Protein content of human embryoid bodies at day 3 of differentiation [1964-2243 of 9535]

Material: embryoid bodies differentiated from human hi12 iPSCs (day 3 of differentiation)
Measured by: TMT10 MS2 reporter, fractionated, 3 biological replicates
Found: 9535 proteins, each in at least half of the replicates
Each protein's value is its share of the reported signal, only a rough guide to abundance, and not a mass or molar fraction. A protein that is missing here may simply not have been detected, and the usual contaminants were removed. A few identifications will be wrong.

| rank | gene | description | abundance (ppm) |
| --- | --- | --- | --- |
| 1964 | UQCRFS1/UQCRFS1P1 | Cytochrome b-c1 complex subunit Rieske, mitochondrial | 140 |
| 1965 | SNRPA1 | U2 small nuclear ribonucleoprotein A' | 140 |
| 1966 | EIF2B1 | Translation initiation factor eIF2B subunit alpha | 140 |
| 1967 | ROR1 | Inactive tyrosine-protein kinase transmembrane receptor ROR1 | 140 |
| 1968 | PNKP | Bifunctional polynucleotide phosphatase/kinase | 140 |
| 1969 | CRTAP | Cartilage-associated protein | 140 |
| 1970 | DCTN4 | Dynactin subunit 4 | 140 |
| 1971 | DBT | Lipoamide acyltransferase component of branched-chain alpha-keto acid dehydrogenase complex, mitochondrial | 140 |
| 1972 | DDX56 | Probable ATP-dependent RNA helicase DDX56 | 140 |
| 1973 | ZNF451 | E3 SUMO-protein ligase ZNF451 | 140 |
| 1974 | TRA2A | Transformer-2 protein homolog alpha | 140 |
| 1975 | ARMCX4 | Armadillo repeat-containing X-linked protein 4 | 140 |
| 1976 | ARMC6 | Armadillo repeat-containing protein 6 | 140 |
| 1977 | EIF3F | Eukaryotic translation initiation factor 3 subunit F | 140 |
| 1978 | RAB6A | Ras-related protein Rab-6A | 140 |
| 1979 | PSMG2 | Proteasome assembly chaperone 2 | 140 |
| 1980 | EXOC6B | Exocyst complex component 6B | 140 |
| 1981 | PGM2L1 | Glucose 1,6-bisphosphate synthase | 140 |
| 1982 | MRPS5 | Small ribosomal subunit protein uS5m | 140 |
| 1983 | PSMB3 | Proteasome subunit beta type-3 | 140 |
| 1984 | VRTN | Vertnin | 140 |
| 1985 | NEDD4L | E3 ubiquitin-protein ligase NEDD4-like | 140 |
| 1986 | PACSIN3 | Protein kinase C and casein kinase substrate in neurons protein 3 | 140 |
| 1987 | MTPAP | Poly(A) RNA polymerase, mitochondrial | 140 |
| 1988 | HPRT1 | Hypoxanthine-guanine phosphoribosyltransferase | 140 |
| 1989 | QSOX2 | Sulfhydryl oxidase 2 | 140 |
| 1990 | TRIP10 | Thyroid hormone receptor interactor 10 | 140 |
| 1991 | SEMA6A | Semaphorin-6A | 140 |
| 1992 | PABPN1 | Polyadenylate-binding protein 2 | 140 |
| 1993 | ATP1A3 | Sodium/potassium-transporting ATPase subunit alpha-3 | 140 |
| 1994 | PRKCI | Protein kinase C iota type | 140 |
| 1995 | L2HGDH | L-2-hydroxyglutarate dehydrogenase, mitochondrial | 140 |
| 1996 | QRSL1 | Glutamyl-tRNA(Gln) amidotransferase subunit A, mitochondrial | 140 |
| 1997 | NPC2 | NPC intracellular cholesterol transporter 2 | 140 |
| 1998 | HSPA14 | Heat shock 70 kDa protein 14 | 140 |
| 1999 | TATDN1 | Deoxyribonuclease TATDN1 | 140 |
| 2000 | LRRFIP1 | Leucine-rich repeat flightless-interacting protein 1 | 140 |
| 2001 | NCAPD3 | Condensin-2 complex subunit D3 | 140 |
| 2002 | RFC5 | Replication factor C subunit 5 | 140 |
| 2003 | VAV2 | Guanine nucleotide exchange factor VAV2 | 140 |
| 2004 | USP19 | Ubiquitin carboxyl-terminal hydrolase | 140 |
| 2005 | CREBBP | CREB-binding protein | 140 |
| 2006 | ABCB7 | Iron-sulfur clusters transporter ABCB7, mitochondrial | 140 |
| 2007 | GLS | Glutaminase kidney isoform, mitochondrial | 140 |
| 2008 | DYSF | Dysferlin | 140 |
| 2009 | CSK | Tyrosine-protein kinase CSK | 140 |
| 2010 | MRPL1 | Large ribosomal subunit protein uL1m | 140 |
| 2011 | PSMB7 | Proteasome subunit beta type-7 | 140 |
| 2012 | GPKOW | G-patch domain and KOW motifs-containing protein | 140 |
| 2013 | MTCL2 | Microtubule cross-linking factor 2 | 140 |
| 2014 | CTSV | Cathepsin L2 | 140 |
| 2015 | YTHDF3 | YTH domain-containing family protein 3 | 140 |
| 2016 | NOL7 | U3 small nucleolar RNA-associated protein NOL7 | 140 |
| 2017 | MRPL38 | Large ribosomal subunit protein mL38 | 140 |
| 2018 | DCAF1 | DDB1- and CUL4-associated factor 1 | 140 |
| 2019 | ZFC3H1 | Zinc finger C3H1 domain-containing protein | 140 |
| 2020 | VAT1L | Synaptic vesicle membrane protein VAT-1 homolog-like | 140 |
| 2021 | POGLUT2 | Protein O-glucosyltransferase 2 | 140 |
| 2022 | TOR1AIP1 | Torsin-1A-interacting protein 1 | 140 |
| 2023 | ENPP1 | Ectonucleotide pyrophosphatase/phosphodiesterase family member 1 | 140 |
| 2024 | APRT | Adenine phosphoribosyltransferase | 140 |
| 2025 | OSBPL9 | Oxysterol-binding protein-related protein 9 | 140 |
| 2026 | GRWD1 | Glutamate-rich WD repeat-containing protein 1 | 140 |
| 2027 | APPL1 | DCC-interacting protein 13-alpha | 140 |
| 2028 | GTF2F1 | General transcription factor IIF subunit 1 | 140 |
| 2029 | CDC123 | Translation initiation factor eIF2 assembly protein | 140 |
| 2030 | NAA35 | N-alpha-acetyltransferase 35, NatC auxiliary subunit | 140 |
| 2031 | DLG5 | Disks large homolog 5 | 140 |
| 2032 | DIMT1 | Dimethyladenosine transferase | 140 |
| 2033 | ZC3H7B | Zinc finger CCCH domain-containing protein 7B | 140 |
| 2034 | FIP1L1 | Pre-mRNA 3'-end-processing factor FIP1 | 140 |
| 2035 | NAA16 | N-alpha-acetyltransferase 16, NatA auxiliary subunit | 140 |
| 2036 | PPFIBP1 | Liprin-beta-1 | 140 |
| 2037 | PRPF38A | Pre-mRNA-splicing factor 38A | 140 |
| 2038 | SNRPD3 | Small nuclear ribonucleoprotein Sm D3 | 140 |
| 2039 | RRP9 | U3 small nucleolar RNA-interacting protein 2 | 140 |
| 2040 | SBDS | Ribosome maturation protein SBDS | 140 |
| 2041 | RBM15B | Putative RNA-binding protein 15B | 140 |
| 2042 | HNRNPH2 | Heterogeneous nuclear ribonucleoprotein H2 | 140 |
| 2043 | ADD3 | Gamma-adducin | 140 |
| 2044 | NAV2 | Neuron navigator 2 | 140 |
| 2045 | PSMB1 | Proteasome subunit beta type-1 | 140 |
| 2046 | SORT1 | Sortilin | 140 |
| 2047 | ELP3 | Elongator complex protein 3 | 140 |
| 2048 | NACC1 | Nucleus accumbens-associated protein 1 | 140 |
| 2049 | ARHGAP17 | Rho GTPase-activating protein 17 | 140 |
| 2050 | CWC27 | Spliceosome-associated protein CWC27 homolog | 140 |
| 2051 | COG2 | Conserved oligomeric Golgi complex subunit 2 | 140 |
| 2052 | TRIO | Triple functional domain protein | 140 |
| 2053 | RAB13 | Ras-related protein Rab-13 | 140 |
| 2054 | MTCH1 | Mitochondrial carrier homolog 1 | 140 |
| 2055 | TMED9 | Transmembrane emp24 domain-containing protein 9 | 140 |
| 2056 | MRPL44 | Large ribosomal subunit protein mL44 | 140 |
| 2057 | KNL1 | Outer kinetochore KNL1 complex subunit KNL1 | 140 |
| 2058 | STX5 | Syntaxin-5 | 140 |
| 2059 | RPS26/RPS26P11 | Small ribosomal subunit protein eS26 | 140 |
| 2060 | USP39 | Ubiquitin carboxyl-terminal hydrolase 39 | 140 |
| 2061 | VLDLR | Very low-density lipoprotein receptor | 140 |
| 2062 | HSD17B12 | Very-long-chain 3-oxoacyl-CoA reductase | 140 |
| 2063 | CYP51A1 | Lanosterol 14-alpha demethylase | 140 |
| 2064 | ARHGAP1 | Rho GTPase-activating protein 1 | 140 |
| 2065 | RBM22 | Pre-mRNA-splicing factor RBM22 | 140 |
| 2066 | SKIC8 | Superkiller complex protein 8 | 140 |
| 2067 | CSRP2 | Cysteine and glycine-rich protein 2 | 140 |
| 2068 | HCCS | Holocytochrome c-type synthase | 140 |
| 2069 | PIGT | GPI-anchor transamidase component PIGT | 140 |
| 2070 | GSK3B | Glycogen synthase kinase-3 beta | 140 |
| 2071 | CORO7-PAM16 | Coronin | 140 |
| 2072 | ARID4B | AT-rich interactive domain-containing protein 4B | 140 |
| 2073 | GMDS | GDP-mannose 4,6 dehydratase | 140 |
| 2074 | SH3BP4 | SH3 domain-binding protein 4 | 140 |
| 2075 | GPS1 | COP9 signalosome complex subunit 1 | 140 |
| 2076 | SLC1A5 | Neutral amino acid transporter B(0) | 140 |
| 2077 | GIT1 | ARF GTPase-activating protein GIT1 | 140 |
| 2078 | EXOSC8 | Exosome complex component RRP43 | 140 |
| 2079 | PEDS1-UBE2V1 | HCG2044781 | 140 |
| 2080 | PTPN12 | Tyrosine-protein phosphatase non-receptor type 12 | 140 |
| 2081 | CBR1 | Carbonyl reductase [NADPH] 1 | 140 |
| 2082 | TUT4 | Terminal uridylyltransferase 4 | 140 |
| 2083 | SMARCD2 | SWI/SNF-related matrix-associated actin-dependent regulator of chromatin subfamily D member 2 | 140 |
| 2084 | IQGAP3 | Ras GTPase-activating-like protein IQGAP3 | 140 |
| 2085 | PDIA5 | Protein disulfide-isomerase A5 | 140 |
| 2086 | RTKN | Rhotekin | 140 |
| 2087 | RUFY1 | RUN and FYVE domain-containing protein 1 | 140 |
| 2088 | ZMYM1 | Zinc finger MYM-type protein 1 | 140 |
| 2089 | CEP131 | Centrosomal protein of 131 kDa | 140 |
| 2090 | EIF4E | Eukaryotic translation initiation factor 4E | 140 |
| 2091 | H1-2 | Histone H1.2 | 140 |
| 2092 | ILVBL | 2-hydroxyacyl-CoA lyase 2 | 140 |
| 2093 | RPS20 | Small ribosomal subunit protein uS10 | 140 |
| 2094 | PTGR1 | Prostaglandin reductase 1 | 140 |
| 2095 | PI4KA | Phosphatidylinositol 4-kinase alpha | 140 |
| 2096 | ACAT2 | Acetyl-CoA acetyltransferase, cytosolic | 140 |
| 2097 | COG4 | Conserved oligomeric Golgi complex subunit 4 | 140 |
| 2098 | BICD1 | Protein bicaudal D homolog 1 | 140 |
| 2099 | MTMR12 | Myotubularin-related protein 12 | 140 |
| 2100 | TFB1M | Dimethyladenosine transferase 1, mitochondrial | 140 |
| 2101 | NDUFAF2 | NADH dehydrogenase [ubiquinone] 1 alpha subcomplex assembly factor 2 | 140 |
| 2102 | RHOT2 | Mitochondrial Rho GTPase 2 | 140 |
| 2103 | TOMM34 | Mitochondrial import receptor subunit TOM34 | 140 |
| 2104 | MED24 | Mediator of RNA polymerase II transcription subunit 24 | 140 |
| 2105 | DRG1 | Developmentally-regulated GTP-binding protein 1 | 140 |
| 2106 | SEC24D | Protein transport protein Sec24D | 140 |
| 2107 | SUN1 | SUN domain-containing protein 1 | 140 |
| 2108 | SPECC1 | Cytospin-B | 140 |
| 2109 | ZZEF1 | Zinc finger ZZ-type and EF-hand domain-containing protein 1 | 140 |
| 2110 | PTMA | Prothymosin alpha | 140 |
| 2111 | PPP3CA | Protein phosphatase 3 catalytic subunit alpha | 140 |
| 2112 | PPP1R7 | Protein phosphatase 1 regulatory subunit 7 | 140 |
| 2113 | DYNC1LI2 | Cytoplasmic dynein 1 light intermediate chain 2 | 140 |
| 2114 | FTO | Alpha-ketoglutarate-dependent dioxygenase FTO | 140 |
| 2115 | NEPRO | Nucleolus and neural progenitor protein | 140 |
| 2116 | ZNF512 | Zinc finger protein 512 | 140 |
| 2117 | NKTR | NK-tumor recognition protein | 140 |
| 2118 | KPNA4 | Importin subunit alpha-3 | 140 |
| 2119 | NUP58 | Nucleoporin p58/p45 | 140 |
| 2120 | MRPL19 | Large ribosomal subunit protein bL19m | 140 |
| 2121 | ARHGAP5 | Rho GTPase-activating protein 5 | 140 |
| 2122 | KEAP1 | Kelch-like ECH-associated protein 1 | 140 |
| 2123 | MAD2L1 | Mitotic spindle assembly checkpoint protein MAD2A | 140 |
| 2124 | IST1 | IST1 homolog | 140 |
| 2125 | GEMIN4 | Gem-associated protein 4 | 140 |
| 2126 | L1RE1 | LINE-1 retrotransposable element ORF1 protein | 140 |
| 2127 | MKLN1 | Muskelin | 140 |
| 2128 | PFDN5 | Prefoldin subunit 5 | 140 |
| 2129 | TSC2 | Tuberin | 130 |
| 2130 | C2CD5 | C2 domain-containing protein 5 | 130 |
| 2131 | HAUS6 | HAUS augmin-like complex subunit 6 | 130 |
| 2132 | LBR | Delta(14)-sterol reductase LBR | 130 |
| 2133 | CASP3 | Caspase-3 | 130 |
| 2134 | PALD1 | Paladin | 130 |
| 2135 | HMGN1 | Non-histone chromosomal protein HMG-14 | 130 |
| 2136 | NUDT5 | ADP-sugar pyrophosphatase | 130 |
| 2137 | RRM2 | Ribonucleoside-diphosphate reductase subunit M2 | 130 |
| 2138 | BCAR1 | Breast cancer anti-estrogen resistance protein 1 | 130 |
| 2139 | TNS3 | Tensin-3 | 130 |
| 2140 | NUP62 | Nuclear pore glycoprotein p62 | 130 |
| 2141 | WDR48 | WD repeat-containing protein 48 | 130 |
| 2142 | SHMT1 | Serine hydroxymethyltransferase, cytosolic | 130 |
| 2143 | NDUFAF7 | Protein arginine methyltransferase NDUFAF7, mitochondrial | 130 |
| 2144 | CEMIP2 | Cell surface hyaluronidase CEMIP2 | 130 |
| 2145 | SLIRP | SRA stem-loop-interacting RNA-binding protein, mitochondrial | 130 |
| 2146 | FNDC3B | Fibronectin type III domain-containing protein 3B | 130 |
| 2147 | TENM3 | Teneurin-3 | 130 |
| 2148 | PALM2AKAP2 | PALM2-AKAP2 fusion protein | 130 |
| 2149 | KIDINS220 | Kinase D-interacting substrate of 220 kDa | 130 |
| 2150 | ZNF644 | Zinc finger protein 644 | 130 |
| 2151 | CYP2S1 | Cytochrome P450 2S1 | 130 |
| 2152 | UBE4A | Ubiquitin conjugation factor E4 A | 130 |
| 2153 | EFL1 | Elongation factor-like GTPase 1 | 130 |
| 2154 | FLAD1 | FAD synthase | 130 |
| 2155 | GTPBP1 | GTP-binding protein 1 | 130 |
| 2156 | PNISR | Arginine/serine-rich protein PNISR | 130 |
| 2157 | CDC7 | Cell division cycle 7-related protein kinase | 130 |
| 2158 | PEX1 | Peroxisomal ATPase PEX1 | 130 |
| 2159 | TRIM2 | Tripartite motif-containing protein 2 | 130 |
| 2160 | STAG1 | Cohesin subunit SA-1 | 130 |
| 2161 | HSPE1 | 10 kDa heat shock protein, mitochondrial | 130 |
| 2162 | UBXN4 | UBX domain-containing protein 4 | 130 |
| 2163 | TRIP13 | Pachytene checkpoint protein 2 homolog | 130 |
| 2164 | SOX2 | Transcription factor SOX-2 | 130 |
| 2165 | CRYBG1 | Beta/gamma crystallin domain-containing protein 1 | 130 |
| 2166 | VPS29 | Vacuolar protein sorting-associated protein 29 | 130 |
| 2167 | KIF5A | Kinesin heavy chain isoform 5A | 130 |
| 2168 | UBE2K | Ubiquitin-conjugating enzyme E2 K | 130 |
| 2169 | KIF22 | Kinesin-like protein KIF22 | 130 |
| 2170 | SEC62 | Translocation protein SEC62 | 130 |
| 2171 | RAD23B | UV excision repair protein RAD23 homolog B | 130 |
| 2172 | LSM14A | Protein LSM14 homolog A | 130 |
| 2173 | TASOR2 | Protein TASOR 2 | 130 |
| 2174 | COL6A1 | Collagen alpha-1(VI) chain | 130 |
| 2175 | CHD1L | Chromodomain-helicase-DNA-binding protein 1-like | 130 |
| 2176 | MAGT1 | Dolichyl-diphosphooligosaccharide--protein glycosyltransferase subunit MAGT1 | 130 |
| 2177 | N4BP2 | NEDD4-binding protein 2 | 130 |
| 2178 | PSMB2 | Proteasome subunit beta type-2 | 130 |
| 2179 | RNF214 | RING finger protein 214 | 130 |
| 2180 | DYNLL1 | Dynein light chain 1, cytoplasmic | 130 |
| 2181 | MRPL46 | Large ribosomal subunit protein mL46 | 130 |
| 2182 | PFKFB2 | 6-phosphofructo-2-kinase/fructose-2,6-bisphosphatase 2 | 130 |
| 2183 | NAXE | NAD(P)H-hydrate epimerase | 130 |
| 2184 | TELO2 | Telomere length regulation protein TEL2 homolog | 130 |
| 2185 | TMEM209 | Transmembrane protein 209 | 130 |
| 2186 | NBN | Nibrin | 130 |
| 2187 | VPS13C | Intermembrane lipid transfer protein VPS13C | 130 |
| 2188 | ALDH16A1 | Aldehyde dehydrogenase family 16 member A1 | 130 |
| 2189 | BAX | Apoptosis regulator BAX | 130 |
| 2190 | PDK3 | [Pyruvate dehydrogenase (acetyl-transferring)] kinase isozyme 3, mitochondrial | 130 |
| 2191 | WDR18 | WD repeat-containing protein 18 | 130 |
| 2192 | PSMD5 | 26S proteasome non-ATPase regulatory subunit 5 | 130 |
| 2193 | POLA2 | DNA polymerase alpha subunit B | 130 |
| 2194 | ARPC4 | Actin-related protein 2/3 complex subunit 4 | 130 |
| 2195 | THNSL1 | Threonine synthase-like 1 | 130 |
| 2196 | SLC4A1AP | Kanadaptin | 130 |
| 2197 | LSM2 | U6 snRNA-associated Sm-like protein LSm2 | 130 |
| 2198 | EMC2 | ER membrane protein complex subunit 2 | 130 |
| 2199 | BAIAP2 | BAR/IMD domain-containing adapter protein 2 | 130 |
| 2200 | SLC25A22 | Mitochondrial glutamate carrier 1 | 130 |
| 2201 | LGALS3BP | Galectin-3-binding protein | 130 |
| 2202 | GUF1 | Translation factor GUF1, mitochondrial | 130 |
| 2203 | SYNRG | Synergin gamma | 130 |
| 2204 | FKBP15 | FK506-binding protein 15 | 130 |
| 2205 | TAB1 | TGF-beta-activated kinase 1 and MAP3K7-binding protein 1 | 130 |
| 2206 | FAM98B | Protein FAM98B | 130 |
| 2207 | MTCL1 | Microtubule cross-linking factor 1 | 130 |
| 2208 | RPL22 | Large ribosomal subunit protein eL22 | 130 |
| 2209 | GNL1 | Guanine nucleotide-binding protein-like 1 | 130 |
| 2210 | HOOK1 | Protein Hook homolog 1 | 130 |
| 2211 | B4DLN1 | Mitochondrial dicarboxylate carrier | 130 |
| 2212 | SEC61A1 | Protein transport protein Sec61 subunit alpha isoform 1 | 130 |
| 2213 | OCIAD2 | OCIA domain-containing protein 2 | 130 |
| 2214 | ANXA7 | Annexin A7 | 130 |
| 2215 | DOCK1 | Dedicator of cytokinesis protein 1 | 130 |
| 2216 | BAG6 | Large proline-rich protein BAG6 | 130 |
| 2217 | EEF1E1 | Eukaryotic translation elongation factor 1 epsilon-1 | 130 |
| 2218 | MTAP | S-methyl-5'-thioadenosine phosphorylase | 130 |
| 2219 | PFDN2 | Prefoldin subunit 2 | 130 |
| 2220 | CDC16 | Cell division cycle protein 16 homolog | 130 |
| 2221 | RRP15 | RRP15-like protein | 130 |
| 2222 | MAK16 | Protein MAK16 homolog | 130 |
| 2223 | NAA50 | N-alpha-acetyltransferase 50 | 130 |
| 2224 | NFS1 | Cysteine desulfurase | 130 |
| 2225 | HSPB1 | Heat shock protein beta-1 | 130 |
| 2226 | GLO1 | Lactoylglutathione lyase | 130 |
| 2227 | USP13 | Ubiquitin carboxyl-terminal hydrolase 13 | 130 |
| 2228 | POLDIP2 | Polymerase delta-interacting protein 2 | 130 |
| 2229 | FMR1 | Fragile X messenger ribonucleoprotein 1 | 130 |
| 2230 | DHPS | Deoxyhypusine synthase | 130 |
| 2231 | TNPO3 | Transportin-3 | 130 |
| 2232 | RABGGTA | Geranylgeranyl transferase type-2 subunit alpha | 130 |
| 2233 | GSTM2 | Glutathione S-transferase Mu 2 | 130 |
| 2234 | REXO2 | Oligoribonuclease, mitochondrial | 130 |
| 2235 | EHBP1 | EH domain-binding protein 1 | 130 |
| 2236 | ARMCX1 | Armadillo repeat-containing X-linked protein 1 | 130 |
| 2237 | ANKHD1 | Ankyrin repeat and KH domain-containing protein 1 | 130 |
| 2238 | DNAJA3 | DnaJ homolog subfamily A member 3, mitochondrial | 130 |
| 2239 | COL1A2 | Collagen alpha-2(I) chain | 130 |
| 2240 | BABAM1 | BRISC and BRCA1-A complex member 1 | 130 |
| 2241 | INPP5F | Phosphatidylinositide phosphatase SAC2 | 130 |
| 2242 | ZNF292 | Zinc finger protein 292 | 130 |
| 2243 | PTPN2 | Tyrosine-protein phosphatase non-receptor type 2 | 130 |